Rattus norvegicus Evi5l Ecotropic viral integration site 5-like

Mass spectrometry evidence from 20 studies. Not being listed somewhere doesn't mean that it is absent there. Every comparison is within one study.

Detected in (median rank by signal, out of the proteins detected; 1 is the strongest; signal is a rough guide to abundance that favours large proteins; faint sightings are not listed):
- cultured neuronal cells: #1700 of 6300 (1 study)
- cortical neurons: #1900 of 4700 (1 study)
- frontal cortex: #2300 of 4800 (1 study)
- spinal cord: #3100 of 6700 (2 studies, 2800 to 3400)
- hippocampus: #2700 of 4800 (7 studies, 2200 to 4300)
- cerebellar white matter: #2900 of 4900 (1 study)
- medial amygdala: #2900 of 4500 (1 study)
- cerebellum molecular layer: #3200 of 5100 (1 study)
- medial prefrontal cortex: #3000 of 4500 (1 study)
- INS-1E cells: #5100 of 10000 (1 study)
- NR8383 cells: #4000 of 6000 (1 study)
- neurointermediate lobe of pituitary: #4400 of 7400 (2 studies, 3900 to 5000)

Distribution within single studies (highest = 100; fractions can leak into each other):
- fractions of INS-1E cells: cytoplasm 100, whole 40, membranes 11, nucleus 8

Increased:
- 3 days of differentiation vs undifferentiated myoblasts [membrane-enriched fraction of rat L6 myoblast cell line differentiated into myotubes]: 1.4× (n=3)

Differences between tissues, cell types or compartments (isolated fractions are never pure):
- cytoplasm vs total lysate [Rattus norvegicus INS-1E cells]: 1.9× higher (n=3)
- membrane fraction vs total lysate [Rattus norvegicus INS-1E cells]: 4.4× lower (n=3)
- nucleus vs total lysate [Rattus norvegicus INS-1E cells]: 4.2× lower (n=3)

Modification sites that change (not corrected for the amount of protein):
- S205 phosphorylation (A0A0G2K1A4): aripiprazole vs untreated [differentiated rat L6 myotubes]: quantified only in aripiprazole (n=4)